**LAGE3 (EKC/KEOPS complex subunit LAGE3) in Homo sapiens**

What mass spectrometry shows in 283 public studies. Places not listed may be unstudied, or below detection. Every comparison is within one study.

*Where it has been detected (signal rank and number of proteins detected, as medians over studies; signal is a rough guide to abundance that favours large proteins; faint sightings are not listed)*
* pancreatic stroma  rank 1100 of 5300 (1 study)
* rectal cancer  rank 1200 of 4000 (1 study)
* OPM-2 cells  rank 1800 of 8100 (1 study)
* A549-ACE2 cells (Homo sapiens with Severe acute respiratory syndrome-related coronavirus)  rank 1500 of 5700 (1 study)
* mobilized peripheral blood CD34+ cells  rank 1900 of 8300 (1 study)
* exocrine pancreas parenchyma  rank 1600 of 5900 (1 study)
* HEL cells  rank 1600 of 5500 (1 study)
* NCI-H2030 cells  rank 1600 of 5600 (2 studies, 1300 to 2000)
* leukemic stem/progenitor cells  rank 1900 of 7800 (1 study)
* prostate cancer cells  rank 2300 of 9600 (1 study)
* H1688 cells  rank 1100 of 2200 (1 study)
* chronic lymphocytic leukemia cells  rank 1500 of 3800 (3 studies, 1500 to 2000)
* MUTZ-3 cells  rank 1600 of 4200 (1 study)
* EBC-1 cells  rank 2200 of 7100 (1 study)
* LP-1 cells  rank 2400 of 8100 (1 study)
* A2780 cells  rank 2400 of 7600 (2 studies, 2200 to 2500)
* lymphoma cell lines  rank 2600 of 9100 (1 study)
* Merkel cell carcinoma xenograft tumor (Homo sapiens with Mus musculus)  rank 2900 of 11000 (1 study)
* BT-549 cells  rank 1700 of 3400 (1 study)
* A549-ACE2 cells  rank 2200 of 5400 (2 studies, 1400 to 3000)
* Ramos cells  rank 2400 of 6600 (3 studies, 2400 to 3700)
* medulloblastoma tumor  rank 2800 of 8300 (1 study)
* T cells  rank 1900 of 3600 (2 studies, 1100 to 2700)
* A549-ACE2 cells (Homo sapiens with Severe acute respiratory syndrome coronavirus 2)  rank 2300 of 5400 (2 studies, 1500 to 3200)
* OCI-AML3 cells  rank 2100 of 4300 (1 study)
* primary hepatocytes  rank 2400 of 5400 (2 studies, 2200 to 2500)
* CD8+ CAR-T cells  rank 2600 of 6400 (1 study)
* Jurkat cells  rank 2700 of 6700 (10 studies, middle half 1800 to 3400)
* colorectal adenoma  rank 2400 of 5200 (2 studies, 1400 to 3400)
* MM1 cells  rank 2500 of 5900 (3 studies, 2500 to 3700)
* PC-3 cells  rank 2900 of 7500 (2 studies, 1500 to 4300)
* peripheral blood leukocytes  rank 2200 of 4100 (1 study)
* LPS141 cells  rank 2800 of 6600 (1 study)
* naive T cells  rank 2500 of 5400 (1 study)
* Caco-2 cells  rank 2700 of 6000 (2 studies, 2600 to 2700)
* T47D cells  rank 2600 of 5900 (1 study)
* HEK293 cells  rank 2900 of 7000 (21 studies, middle half 2000 to 3500)
* memory T cells  rank 2600 of 5500 (1 study)
* peripheral blood mononuclear cells  rank 2700 of 6300 (3 studies, 2300 to 3400)
* melanoma  rank 3000 of 7300 (3 studies, 2100 to 4600)
* OCI-AML2 cells  rank 2600 of 5200 (2 studies, 2000 to 3200)
* mammary xenograft tumor (Homo sapiens with Mus musculus)  rank 3200 of 8100 (1 study)
* SK-MEL-2 cells  rank 2900 of 6600 (1 study)
* ovarian tumor  rank 3300 of 8100 (2 studies, 2800 to 3800)
* MOLT-4 cells  rank 2700 of 5600 (2 studies, 2500 to 2900)
* NCI-H1975 cells  rank 3300 of 7900 (1 study)
* JeKo-1 cells  rank 2800 of 5500 (1 study)
* jejunal mucosa  rank 3000 of 6400 (1 study)
* K562 cells  rank 3200 of 7100 (11 studies, middle half 2800 to 4300)
* RCC4 cells  rank 3000 of 6300 (1 study)
* lung tumor  rank 3100 of 6800 (2 studies, 3100 to 3200)
* hepatic progenitor cells  rank 2200 of 3400 (1 study)
* DAOY cells  rank 3200 of 7000 (1 study)
* AMO-1 cells  rank 2800 of 5300 (1 study)
* H4 neuroglioma cells  rank 2300 of 3500 (1 study)
* iPSC-derived cardiomyocytes  rank 3700 of 8800 (2 studies, 2700 to 4700)
* colorectal tumor  rank 4000 of 10000 (1 study)
* PANC-1 cells  rank 3400 of 7200 (2 studies, 3300 to 3500)
* SW480 and SW620 cells  rank 2400 of 3700 (1 study)
* MDA-MB-231 cells  rank 3200 of 6300 (10 studies, middle half 2200 to 3600)
* T2 cells  rank 2700 of 4700 (1 study)
* medulloblastoma  rank 3500 of 7700 (2 studies, 2800 to 4200)
* HEK293T cells  rank 3000 of 5500 (16 studies, middle half 2000 to 3900)
* brain organoids (Homo sapiens with Oropouche virus)  rank 2900 of 5200 (1 study)
* HT-1080 cells  rank 3800 of 8900 (1 study)
* Mono-Mac-6 cells  rank 3100 of 6000 (1 study)
* MCF7 cells  rank 3000 of 5500 (8 studies, middle half 2300 to 3600)
* QBI-293 cells  rank 3400 of 7000 (1 study)
* telencephalic organoids  rank 3200 of 5900 (1 study)
* LNCaP AI cells  rank 3400 of 6700 (1 study)
* endothelial colony forming cells  rank 3800 of 8300 (1 study)
* jejunal enteroids  rank 3400 of 6700 (1 study)
* PSN1 cells  rank 3900 of 8900 (1 study)
* microglia  rank 3600 of 7200 (1 study)
* kidney cortex  rank 3300 of 6200 (1 study)
* hepatocytes  rank 2800 of 4500 (1 study)
* SUM159PT cells  rank 3100 of 5500 (1 study)
* esophagus  rank 3300 of 6000 (1 study)
* THP-1 cells  rank 3300 of 6100 (3 studies, 2000 to 4800)
* exocrine pancreas  rank 3300 of 5800 (2 studies, 2100 to 4400)
* A375 cells  rank 3900 of 8000 (2 studies, 3300 to 4400)
* BLM cells  rank 3800 of 7700 (1 study)
* A549 cells (Homo sapiens with Influenza A virus)  rank 3200 of 5600 (1 study)
* skin organoid epidermis  rank 3600 of 7100 (1 study)
* cultured cancer cells  rank 3900 of 8300 (1 study)
* ChiPS4 cells  rank 2700 of 3900 (1 study)
* MOLM-13 cells  rank 3800 of 7600 (2 studies, 3600 to 3900)
* SEM cells  rank 3900 of 8100 (1 study)
* A549 cells (Homo sapiens with Influenza B virus)  rank 3200 of 5300 (1 study)
* MDA-MB-468 cells  rank 4100 of 8800 (2 studies, 3700 to 4500)
* THP-1 macrophages  rank 3300 of 5500 (1 study)
* CD4+ CAR-T cells  rank 3200 of 5100 (1 study)
* 22Rv1 cells  rank 3500 of 6200 (2 studies, 3400 to 3600)
* Huh7 xenograft tumor (Homo sapiens with Mus musculus)  rank 3000 of 4400 (1 study)
* U937 cells  rank 3100 of 4900 (5 studies, 1600 to 3800)
* KG-1 cells  rank 3500 of 6000 (1 study)
* cardiac organoids  rank 3700 of 6600 (1 study)
* U1 cells (Homo sapiens with Human immunodeficiency virus 1)  rank 3600 of 6400 (1 study)
* BEAS-2B cells  rank 3300 of 5100 (2 studies, 1200 to 5300)
* pancreas  rank 3600 of 6200 (3 studies, 1700 to 4300)
* EOL-1 cells  rank 3500 of 5900 (1 study)
* pancreatic neuroendocrine neoplasm  rank 3800 of 7000 (1 study)
* HCT116 cells  rank 3900 of 7400 (9 studies, middle half 3100 to 5500)
* MV4-11 cells  rank 3800 of 6700 (4 studies, 2100 to 4800)
* iPSC-derived neurons  rank 4000 of 7600 (2 studies, 2300 to 5800)
* jejunal enterocytes  rank 3600 of 6200 (1 study)
* PL-21 cells  rank 3500 of 5700 (1 study)
* U2OS cells  rank 3900 of 7000 (4 studies, 820 to 4600)
* Flp-In 293 cells  rank 4100 of 7700 (1 study)
* A549 cells  rank 4000 of 7400 (5 studies, 3000 to 4600)
* LX-2 cells  rank 4000 of 7300 (2 studies, 3500 to 4400)
* entorhinal cortex  rank 3200 of 4800 (1 study)
* U-87 MG cells  rank 4000 of 7400 (1 study)
* OECM-1 cells  rank 3800 of 6700 (1 study)
* differentiated neural progenitor cells  rank 3600 of 5900 (1 study)
* SW480 cells  rank 4300 of 8200 (4 studies, 2400 to 5600)
* neural progenitor cells  rank 3900 of 6500 (2 studies, 3400 to 4300)
* embryonic stem cells  rank 4600 of 9000 (3 studies, 3100 to 6100)
* SK-MEL-147 cells  rank 4300 of 8000 (1 study)
* PLB-985 cells  rank 3700 of 5900 (1 study)
* hippocampus  rank 3500 of 5300 (1 study)
* GSC456 glioblastoma stem cells  rank 4100 of 7000 (1 study)
* MelJuSo cells  rank 4000 of 6700 (1 study)
* SIG-M5 cells  rank 3800 of 5800 (1 study)
* Panc 10.05 cells  rank 3600 of 5500 (1 study)
* UT-7 cells  rank 3800 of 5900 (1 study)
* breast tumor  rank 4100 of 6700 (1 study)
* MIA PaCa-2 cells  rank 4100 of 6900 (2 studies, 2500 to 5700)
* CD34+ hematopoietic stem/progenitor cells  rank 4100 of 7000 (1 study)
* SW620 cells  rank 4400 of 7900 (1 study)
* liver metastasis  rank 4200 of 7000 (1 study)
* CA1 region of hippocampus  rank 3600 of 5300 (1 study)
* HepG2 cells  rank 4400 of 7800 (6 studies, 3000 to 5700)
* RS4;11 cells  rank 3800 of 5800 (1 study)
* T24 cells  rank 3900 of 6100 (2 studies, 1700 to 6100)
* choroid plexus organoids  rank 4000 of 6300 (1 study)
* DLD-1 cells  rank 4800 of 9300 (2 studies, 3300 to 6300)
* KG-1a cells  rank 3900 of 6000 (1 study)
* liver spheroids  rank 3900 of 5900 (1 study)
* induced pluripotent stem cells  rank 4500 of 7800 (6 studies, 2700 to 5200)
* monocyte-derived macrophages  rank 3900 of 5800 (2 studies)
* skin fibroblasts  rank 4200 of 6700 (2 studies, 2800 to 5600)
* MM6 cells  rank 3900 of 5900 (1 study)
* patient-derived tumoroids  rank 4100 of 6600 (1 study)
* SK-MEL-28 cells  rank 5300 of 11000 (1 study)
* aortic endothelial cells  rank 4700 of 8600 (1 study)
* A431 cells  rank 4600 of 7900 (1 study)
* Ishikawa cells  rank 4300 of 6800 (1 study)
* kidney endothelial cells  rank 4800 of 8500 (1 study)
* OCI-AML5 cells  rank 4000 of 5900 (1 study)
* iPSC-derived macrophages  rank 5000 of 9100 (1 study)
* NCI-H660 cells  rank 5100 of 9500 (1 study)
* lung endothelial cells  rank 4800 of 8500 (1 study)
* HAP1 cells  rank 4500 of 7200 (8 studies, middle half 3700 to 4800)
* SET-2 cells  rank 4000 of 5900 (1 study)
* RKO cells  rank 4500 of 7100 (4 studies, 3500 to 4700)
* lung adenocarcinoma cells  rank 4500 of 7100 (2 studies, 3200 to 5700)
* SaOS-2 cells  rank 4400 of 7000 (1 study)
* liver endothelial cells  rank 4900 of 8400 (1 study)
* A673 cells  rank 4200 of 6300 (1 study)
* LS180 cells  rank 5500 of 11000 (1 study)
* SH-SY5Y cells  rank 4600 of 7500 (7 studies, 3500 to 4900)
* brain endothelial cells  rank 4900 of 8500 (1 study)
* T-REx-293 cells  rank 5100 of 8900 (1 study)
* Huh7 cells  rank 4900 of 8200 (3 studies, 4500 to 7100)
* mesenchymal stem cells  rank 4500 of 6800 (1 study)
* GAMG cells  rank 4700 of 7400 (1 study)
* trophectoderm-like cells  rank 5100 of 8600 (1 study)
* head and neck squamous cell carcinoma tumor  rank 5300 of 9200 (1 study)
* HT-29 cells  rank 5300 of 9100 (3 studies, 5200 to 5600)
* HMy2.C1R cells  rank 4900 of 7700 (1 study)
* blood outgrowth endothelial cells  rank 5100 of 8300 (1 study)
* MEG-01 cells  rank 4900 of 7400 (1 study)
* gastric cancer cell lines  rank 4900 of 7500 (1 study)
* liver sinusoidal endothelial cells  rank 4700 of 6800 (1 study)
* cardiac endothelial cells  rank 5200 of 8400 (1 study)
* BE(2)-C cells  rank 5000 of 7400 (1 study)
* HaCaT cells  rank 5500 of 9000 (2 studies, 5300 to 5700)
* LNCaP cells  rank 5000 of 7400 (2 studies, 4100 to 5900)
* HUVEC  rank 5500 of 8900 (2 studies, 5000 to 6000)
* T-ALL cells  rank 5100 of 7500 (1 study)
* SNU-C5 cells  rank 5300 of 8000 (1 study)
* cancer cell lines  rank 5000 of 7300 (1 study)
* Ewing sarcoma cells  rank 5100 of 7300 (1 study)
* SNU-C5 cells (Homo sapiens with Escherichia coli)  rank 5700 of 9100 (1 study)
* SW1463 cells  rank 5700 of 8600 (1 study)
* embryoid bodies  rank 6400 of 9500 (1 study)
* D283 Med cells  rank 6600 of 9600 (1 study)
* 1321N1 cells  rank 7100 of 11000 (1 study)

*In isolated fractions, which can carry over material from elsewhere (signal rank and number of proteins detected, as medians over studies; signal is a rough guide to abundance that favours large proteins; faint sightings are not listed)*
* MDS-L cells, nucleus  rank 550 of 2400 (1 study)

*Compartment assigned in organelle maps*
* cytosol  U2OS cells, iNeurons, A549 cells
* nucleus  NCI-H1568 cells

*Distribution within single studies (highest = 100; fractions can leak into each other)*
* haematopoietic and lymphoid cancer cell lines 100, bone cancer cell lines 83, lung cancer cell lines 68, thyroid cancer cells 61, down to central nervous system cancer cell lines 33
* Jurkat cells 100, HEK293T cells 83, SK-N-AS cells 40, CAL-33 cells 28
* PLC/PRF/5 cells 100, HLE cells 92, HLF cells 75, HuH-1 cells 65, down to Huh7 cells 24
* NCI-H2030 cells 100, Jurkat cells 55, K562 cells 55, NCI-H1975 cells 52, down to LPS141 cells 24

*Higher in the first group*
* BRAF-inhibitor-resistant A375R vs parental A375, both DMSO-treated [BRAF-inhibitor-resistant human A375R melanoma cells selected with PLX4032 vs human A375 melanoma cells]: 1.7× (n=4)
* osteogenic induction for 14 days vs growth medium (day 0), mock control cells [human ASC/TERT1 adipose-derived mesenchymal stem cells carrying an empty vector]: quantified only in mock day 14 (n=3)
* BT-549 triple-negative breast cancer cells vs non-tumorigenic MCF-10A cells [human BT-549 breast cancer cells vs human MCF-10A breast epithelial cells]: 4.1× (n=9)
* HNF4A DNA-binding domain deletion vs wild type, at day 9 [hepatic progenitor cells (day 9 of differentiation) derived from human embryonic stem cells]: 2× (n=4)
* HNF4A DNA-binding domain deletion vs wild type, at day 16 [immature hepatocytes (day 16 of differentiation) derived from human embryonic stem cells]: 2.6× (n=4)
* Inflachromene (5 days) vs untreated [proliferative early-passage human IMR90 lung fibroblasts]: 2.2× (n=3)
* differentiation day 1 (24 h) vs proliferating myoblasts (day -1) [immortalized human KM155C25 skeletal muscle satellite cells]: 1.4× (n=3)
* differentiation day 2 (48 h) vs proliferating myoblasts (day -1) [immortalized human KM155C25 skeletal muscle satellite cells]: 1.5× (n=3)
* differentiation day 3 (72 h) vs proliferating myoblasts (day -1) [immortalized human KM155C25 skeletal muscle satellite cells]: 1.4× (n=3)
* differentiation day 4 (96 h) vs proliferating myoblasts (day -1) [immortalized human KM155C25 skeletal muscle satellite cells]: 1.4× (n=3)
* 3T3-L1A-derived extracellular vesicles (2 µg/ml, 48 h) vs untreated [human MCF-7 breast cancer cells]: 1.6× (n=9)
* long-term estrogen-deprived (LTED) vs parental, both serum-starved and unstimulated [human MCF7 breast cancer cells]: 2.1× (n=3)
* long-term estrogen-deprived (LTED) cells in their own estrogen-free medium vs parental cells in normal medium [human MCF7 breast cancer cells]: 2.2× (n=3)
* tamoxifen-resistant (TAMR) cells with 4-hydroxytamoxifen vs parental cells in normal medium [human MCF7 breast cancer cells]: 1.6× (n=3)
* long-term estrogen deprivation vs parental regular medium [human MCF7 breast cancer cells]: 2.6× (n=3)
* MDA-MB-231 triple-negative breast cancer cells vs non-tumorigenic MCF-10A cells [human MDA-MB-231 breast cancer cells vs human MCF-10A breast epithelial cells]: 3.8× (n=9)
* formalin-fixed paraffin-embedded vs fresh frozen preservation [WHO grade I meningioma tumour tissue from patients]: 3× (n=8)
* 5 uM brequinar (7 days) vs DMSO [human PaTu-8902 pancreatic cancer cells]: 2.5× (n=3)

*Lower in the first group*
* PeS-9 (4 µM, 4 h) vs DMSO vehicle [human 22Rv1 prostate cancer cells]: 1.6× (n=3)
* PeS-9 (4 µM, 48 h) vs DMSO vehicle [human 22Rv1 prostate cancer cells]: 1.9× (n=3)
* EBV infection (2 days) vs uninfected [primary B cells isolated from human peripheral blood and cultured]: 1.4× (n=3)
* EBV infection (4 days) vs uninfected [primary B cells isolated from human peripheral blood and cultured]: 2.9× (n=3)
* EBV infection (7 days) vs uninfected [primary B cells isolated from human peripheral blood and cultured]: 3.2× (n=3)
* EBV infection (14 days) vs uninfected [primary B cells isolated from human peripheral blood and cultured]: 3.4× (n=3)
* EBV infection (28 days) vs uninfected [primary B cells isolated from human peripheral blood and cultured]: 2.3× (n=3)
* prototypic OROV BeAn infection vs mock [brain organoids derived from human induced pluripotent stem cells]: 1.8× (n=3)
* IFNα2a vs untreated, in USP18 knockout [human HAP1 cells]: 2.1× (n=3)
* FLAG-UPF3A overexpression vs wild type [human HEK293 cells]: 3.6× (n=4)
* venetoclax-azacitidine resistant subline vs parental [human HL-60 acute myeloid leukemia cells]: 2× (n=4)
* induced hepatocytes vs iPSCs, both control [induced hepatocytes differentiated from human iPSCs in culture vs human induced pluripotent stem cells]: 1.9× (n=5)
* iPSC 201B7 vs parental dermal fibroblasts [human induced pluripotent stem cells 201B7 vs human dermal fibroblasts HDF1388 in culture]: 2.9× (n=3)
* day 10 of neuronal differentiation vs undifferentiated iPSCs [human KOLF2.1J iPSCs differentiated into neurons in culture]: 4.5× (n=5)
* day 21 of neuronal differentiation vs undifferentiated iPSCs [human KOLF2.1J iPSCs differentiated into neurons in culture]: quantified only in day 0 (n=5)
* day 7 of differentiation vs day 0 iPSCs [human Ff-I01 iPSCs differentiated into hepatocyte-like cells in 2D culture]: 1.7× (n=3)
* day 9 of differentiation vs day 0 iPSCs [human Ff-I01 iPSCs differentiated into hepatocyte-like cells in 2D culture]: 1.8× (n=3)
* day 11 of differentiation vs day 0 iPSCs [human Ff-I01 iPSCs differentiated into hepatocyte-like cells in 2D culture]: 2.1× (n=3)
* day 13 of differentiation vs day 0 iPSCs [human Ff-I01 iPSCs differentiated into hepatocyte-like cells in 2D culture]: 3.4× (n=3); this study has 2 more such comparisons
* RNF19B activation vs non-targeting control, both after CTL019 CAR-T cells [human JeKo-1 mantle cell lymphoma cells with CRISPR activation]: 1.6× (n=3)
* 10 nM R1881 vs ethanol vehicle [human LNCaP cells grown in charcoal-stripped serum medium]: 1.7× (n=3)
* doxycycline-induced EWSR1-FLI1 knockdown vs untreated [human MHH-ES-1 Ewing sarcoma cells with doxycycline-inducible EWSR1-FLI1 shRNA]: 1.5× (n=3)
* signet ring carcinoma cells vs non-cancerous epithelial cells [laser-microdissected cells from formalin-fixed prostate tissue of a patient with signet ring cell carcinoma]: 1.7× (n=3)
* 10-fold excess cysteine vs complete medium (24 h) [human SKBR3 cells]: 1.9× (n=3)
* Semliki Forest virus infection vs mock [human THP-1 cells]: 2.2× (n=4)
* TNF plus cycloheximide (4 h) vs before treatment [culture supernatant of human THP-1 cells]: 2.4× (n=4)
* DON plus prostratin vs untreated [human U937 promonocytic cells]: 1.3× (n=3)

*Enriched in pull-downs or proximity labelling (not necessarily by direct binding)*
* GlcNAz labeling vs no GlcNAz [GlcNAz click-chemistry pull-downs from human HEK293T cells]: 6.2× (n=3)

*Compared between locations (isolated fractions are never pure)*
* nucleus vs cytosol, resting cells [Homo sapiens CD4+ T cells]: 3.3× lower (n=3)
* membrane/organelle fraction vs cytosol, resting cells [Homo sapiens CD4+ T cells]: 1.8× lower (n=3)
* FOXJ1-positive vs FOXJ1-negative epithelium [laser-microdissected epithelial cells from human fallopian tube lesions and high-grade serous carcinoma]: 1.8× higher (n=25)
* HLE cells vs PH5CH hepatocytes [Homo sapiens]: 2.6× higher (n=3)
* ductal organoids vs exocrine tissue [Homo sapiens]: 3× lower (n=2)